**Kryptolebias marmoratus adenylyl cyclase-associated protein 1 (XP_017294557.1)**

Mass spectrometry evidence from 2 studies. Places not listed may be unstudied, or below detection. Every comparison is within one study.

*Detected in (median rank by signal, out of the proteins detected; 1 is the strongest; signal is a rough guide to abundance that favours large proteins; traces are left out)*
brain	no. 200 of 810 (1 study)
gonad	no. 200 of 370 (1 study)
liver	no. 480 of 800 (1 study)
forebrain	no. 750 of 1200 (1 study)